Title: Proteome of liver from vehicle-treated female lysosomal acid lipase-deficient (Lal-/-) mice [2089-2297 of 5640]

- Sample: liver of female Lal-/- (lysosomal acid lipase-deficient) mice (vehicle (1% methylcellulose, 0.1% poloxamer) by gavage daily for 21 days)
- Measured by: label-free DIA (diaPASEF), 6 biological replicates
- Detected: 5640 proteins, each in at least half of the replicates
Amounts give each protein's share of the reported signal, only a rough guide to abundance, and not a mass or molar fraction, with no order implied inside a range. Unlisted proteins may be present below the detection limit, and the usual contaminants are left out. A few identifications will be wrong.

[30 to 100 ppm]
- Bile salt export pump (Abcb11)
- ATP-binding cassette sub-family C member 2 (Abcc2)
- Broad substrate specificity ATP-binding cassette transporter ABCG2 (Abcg2)
- Long-chain-fatty-acid--CoA ligase 4 (Acsl4)
- Actin, gamma-enteric smooth muscle (Actg2)
- Hydroxyacid-oxoacid transhydrogenase, mitochondrial (Adhfe1)
- Acylglycerol kinase, mitochondrial (Agk)
- 1-acyl-sn-glycerol-3-phosphate acyltransferase gamma (Agpat3)
- Aminoacyl tRNA synthase complex-interacting multifunctional protein 1 (Aimp1)
- Aminoacyl tRNA synthase complex-interacting multifunctional protein 2 (Aimp2)
- Fructose-bisphosphate aldolase C (Aldoc)
- Alkaline phosphatase, tissue-nonspecific isozyme (Alpl)
- Aquaporin-1 (Aqp1)
- ADP-ribosylation factor GTPase-activating protein 2 (Arfgap2)
- Brefeldin A-inhibited guanine nucleotide-exchange protein 2 (Arfgef2)
- Beta-arrestin-2 (Arrb2)
- Aspartate dehydrogenase domain-containing protein (Aspdh)
- BRISC and BRCA1-A complex member 1 (Babam1)
- BCAS3 microtubule associated cell migration factor (Bcas3)
- Cholinesterase (Bche)
- Bcl-2-associated transcription factor 1 (Bclaf1)
- BRO1 domain-containing protein BROX (Brox)
- C2 domain-containing protein 2 (C2cd2)
- C4b-binding protein (C4bpa)
- Complement component C8 beta chain (C8b)
- Calpain-6 (Capn6)
- Coiled-coil domain-containing protein 25 (Ccdc25)
- CD177 antigen (Cd177)
- CD5 antigen-like (Cd5l)
- Serine/threonine-protein kinase MRCK beta (Cdc42bpb)
- CDK5 regulatory subunit-associated protein 3 (Cdk5rap3)
- Phosphatidate cytidylyltransferase 2 (Cds2)
- Centromere protein V (Cenpv)
- Clathrin light chain B (Cltb)
- Collagen alpha-1(XV) chain (Col15a1)
- Collagen alpha-1(V) chain (Col5a1)
- COMM domain-containing protein 10 (Commd10)
- COMM domain-containing protein 7 (Commd7)
- COMM domain-containing protein 9 (Commd9)
- COP9 signalosome complex subunit 8 (Cops8)
- Complement component receptor 1-like protein (Cr1l)
- Casein kinase I isoform alpha (Csnk1a1)
- Casein kinase II subunit beta (Csnk2b)
- Beta-catenin-like protein 1 (Ctnnbl1)
- CTP synthase 2 (Ctps2)
- Src substrate cortactin (Cttn)
- Cullin-3 (Cul3)
- Cytochrome b-245 chaperone 1 (Cybc1)
- Cytochrome P450 2B9 (Cyp2b9)
- 24-hydroxycholesterol 7-alpha-hydroxylase (Cyp39a1)
- Cytochrome P450 4B1 (Cyp4b1)
- Leukotriene-B4 omega-hydroxylase 3 (Cyp4f14)
- Small ribosomal subunit protein mS29 (Dap3)
- Dephospho-CoA kinase domain-containing protein (Dcakd)
- Dynactin subunit 1 (Dctn1)
- ATP-dependent RNA helicase DDX19A (Ddx19a)
- Deoxyguanosine kinase, mitochondrial (Dguok)
- DmX-like protein 1 (Dmxl1)
- DnaJ homolog subfamily A member 3, mitochondrial (Dnaja3)
- DnaJ homolog subfamily B member 12 (Dnajb12)
- DnaJ homolog subfamily C member 11 (Dnajc11)
- DnaJ homolog subfamily C member 8 (Dnajc8)
- Dolichol-phosphate mannosyltransferase subunit 1 (Dpm1)
- Developmentally-regulated GTP-binding protein 1 (Drg1)
- Evolutionarily conserved signaling intermediate in Toll pathway, mitochondrial (Ecsit)
- Endoplasmic reticulum metallopeptidase 1 (Ermp1)
- Ena/VASP-like protein (Evl)
- Exocyst complex component 2 (Exoc2)
- Oxaloacetate tautomerase Fahd2a, mitochondrial (Fahd2a)
- Protein FAM234A (Fam234a)
- Protein FAM98B (Fam98b)
- Adrenodoxin, mitochondrial (Fdx1)
- Peptidyl-prolyl cis-trans isomerase FKBP11 (Fkbp11)
- Flotillin-1 (Flot1)
- Fascin (Fscn1)
- Frataxin, mitochondrial (Fxn)
- Cyclin-G-associated kinase (Gak)
- UDP-glucose 4-epimerase (Gale)
- 2-amino-3-ketobutyrate coenzyme A ligase, mitochondrial (Gcat)
- GTP cyclohydrolase 1 (Gch1)
- ADP-ribosylation factor-binding protein GGA1 (Gga1)
- GMP reductase 2 (Gmpr2)
- H-2 class I histocompatibility antigen, Q10 alpha chain (H2-Q10)
- Histone H2B type 3-B (H2bc26/H2bu2)
- Haloacid dehalogenase-like hydrolase domain-containing protein 3 (Hdhd3)
- HEAT repeat-containing protein 5A (Heatr5a)
- 15-hydroxyprostaglandin dehydrogenase [NAD(+)] (Hpgd)
- Heparanase (Hpse)
- 3-keto-steroid reductase/17-beta-hydroxysteroid dehydrogenase 7 (Hsd17b7)
- Inactive hydroxysteroid dehydrogenase-like protein 1 (Hsdl1)
- Heat shock-related 70 kDa protein 2 (Hspa2)
- Interleukin enhancer-binding factor 2 (Ilf2)
- Phosphatidylinositol 3,4,5-trisphosphate 5-phosphatase 1 (Inpp5d)
- Immunity-related GTPase family M protein 1 (Irgm1)
- Inosine triphosphate pyrophosphatase (Itpa)
- Tyrosine-protein kinase JAK1 (Jak1)
- Leucyl-cystinyl aminopeptidase (Lnpep)
- Leucine-rich repeat-containing protein 40 (Lrrc40)
- Putative RNA-binding protein Luc7-like 2 (Luc7l2)
- Lymphatic vessel endothelial hyaluronic acid receptor 1 (Lyve1)
- Leucine zipper transcription factor-like protein 1 (Lztfl1)
- Enoyl-[acyl-carrier-protein] reductase, mitochondrial (Mecr)
- Melanoma inhibitory activity protein 2 (Mia2)
- Ubiquitin carboxyl-terminal hydrolase MINDY-1 (Mindy1)
- Macrophage metalloelastase (Mmp12)
- MOB kinase activator 1B (Mob1b/Mob1a)
- MOB kinase activator 2 (Mob2)
- Molybdenum cofactor sulfurase (Mocos)
- Myosin phosphatase Rho-interacting protein (Mprip)
- Large ribosomal subunit protein uL14m (Mrpl14)
- Large ribosomal subunit protein mL41 (Mrpl41)
- Large ribosomal subunit protein uL29m (Mrpl47)
- Small ribosomal subunit protein mS27 (Mrps27)
- Murinoglobulin-2 (Mug2)
- Unconventional myosin-Id (Myo1d)
- Unconventional myosin-Ig (Myo1g)
- Protein NDRG1 (Ndrg1)
- NADH dehydrogenase [ubiquinone] 1 alpha subcomplex subunit 11 (Ndufa11)
- NADH dehydrogenase [ubiquinone] 1 beta subcomplex subunit 7 (Ndufb7)
- Nidogen-2 (Nid2)
- NLR family member X1 (Nlrx1)
- Nucleolar and coiled-body phosphoprotein 1 (Nolc1)
- Nardilysin (Nrdc)
- RNA cytosine C(5)-methyltransferase NSUN2 (Nsun2)
- Cytosolic 5'-nucleotidase 3A (Nt5c3a)
- 5'-nucleotidase (Nt5e)
- Opioid growth factor receptor (Ogfr)
- Mimecan (Ogn)
- Polyadenylate-binding protein 2 (Pabpn1)
- Peroxisomal N(1)-acetyl-spermine/spermidine oxidase (Paox)
- Protein mono-ADP-ribosyltransferase PARP4 (Parp4)
- Protein PBDC1 (Pbdc1)
- Programmed cell death protein 5 (Pdcd5)
- Phosphoribosylformylglycinamidine synthase (Pfas)
- 6-phosphofructo-2-kinase/fructose-2,6-bisphosphatase 1 (Pfkfb1)
- D-3-phosphoglycerate dehydrogenase (Phgdh)
- Phytanoyl-CoA dioxygenase domain-containing protein 1 (Phyhd1)
- Pirin (Pir)
- Phospholipid scramblase 1 (Plscr1)
- Plexin-B2 (Plxnb2)
- Polyribonucleotide nucleotidyltransferase 1, mitochondrial (Pnpt1)
- Polymerase delta-interacting protein 2 (Poldip2)
- Peptidyl-prolyl cis-trans isomerase-like 1 (Ppil1)
- 5'-AMP-activated protein kinase subunit beta-1 (Prkab1)
- Protein arginine N-methyltransferase 5 (Prmt5)
- Proteasome subunit beta type-9 (Psmb9)
- Small ribosomal subunit protein mS39 (Ptcd3)
- Prostaglandin reductase 2 (Ptgr2)
- Prostaglandin G/H synthase 1 (Ptgs1)
- Ras-related protein Rab-31 (Rab31)
- Ras-related protein Rab-4B (Rab4b)
- Ras-related protein Rab-5A (Rab5a)
- UV excision repair protein RAD23 homolog A (Rad23a)
- Ran GTPase-activating protein 1 (Rangap1)
- Pre-mRNA-splicing factor RBM22 (Rbm22)
- Receptor expression-enhancing protein 5 (Reep5)
- Oligoribonuclease, mitochondrial (Rexo2)
- Mitochondrial Rho GTPase 1 (Rhot1)
- Antiviral innate immune response receptor RIG-I (Rigi)
- Receptor-interacting serine/threonine-protein kinase 1 (Ripk1)
- Regulator of microtubule dynamics protein 3 (Rmdn3)
- RNA polymerase II-associated protein 3 (Rpap3)
- RNA transcription, translation and transport factor protein (RTRAF)
- Protein S100-A4 (S100a4)
- SUMO-activating enzyme subunit 1 (Sae1)
- Stromal cell-derived factor 2-like protein 1 (Sdf2l1)
- Signal peptidase complex catalytic subunit SEC11A (Sec11a)
- Protein sel-1 homolog 1 (Sel1l)
- Thioredoxin reductase-like selenoprotein T (Selenot)
- Pigment epithelium-derived factor (Serpinf1)
- Sideroflexin-2 (Sfxn2)
- Sedoheptulokinase (Shpk)
- NAD-dependent protein deacylase sirtuin-5, mitochondrial (Sirt5)
- Src kinase-associated phosphoprotein 2 (Skap2)
- Solute carrier family 22 member 18 (Slc67a1)
- Protein-lysine N-trimethyltransferase SMYD5 (Smyd5)
- Small nuclear ribonucleoprotein Sm D1 (Snrpd1)
- Beta-1-syntrophin (Sntb1)
- Sorting nexin-6 (Snx6)
- C-Jun-amino-terminal kinase-interacting protein 4 (Spag9)
- Signal peptide peptidase-like 2A (Sppl2a)
- Proto-oncogene tyrosine-protein kinase Src (Src)
- Serine/arginine-rich splicing factor 9 (Srsf9)
- Single-stranded DNA-binding protein, mitochondrial (Ssbp1)
- Serine/threonine-protein kinase 4 (Stk4)
- TAF6-like RNA polymerase II p300/CBP-associated factor-associated factor 65 kDa subunit 6L (Taf6l)
- Tapasin-related protein (Tapbpl)
- Transcription elongation regulator 1 (Tcerg1)
- Nucleolysin TIAR (Tial1)
- Mitochondrial import inner membrane translocase subunit TIM44 (Timm44)
- Mitochondrial import inner membrane translocase subunit TIM50 (Timm50)
- Mitochondrial import inner membrane translocase subunit Tim8 A (Timm8a1)
- Transmembrane protein 11, mitochondrial (Tmem11)
- Transmembrane protein 126A (Tmem126a)
- Cell cycle control protein 50A (Tmem30a)
- Transmembrane protein 33 (Tmem33)
- Trimeric intracellular cation channel type B (Tmem38b)
- Toll-interacting protein (Tollip)
- Torsin-1A (Tor1a)
- CCA tRNA nucleotidyltransferase 1, mitochondrial (Trnt1)
- Twinfilin-2 (Twf2)
- UBX domain-containing protein 1 (Ubxn1)
- UDP-glucuronosyltransferase 1A9 (Ugt1a9)
- Uridine 5'-monophosphate synthase (Umps)
- Vascular cell adhesion protein 1 (Vcam1)
- Vacuolar protein sorting-associated protein 26C (Vps26c)
- WASH complex subunit 2 (Washc2)
- Wolframin (Wfs1)
- Exportin-1 (Xpo1)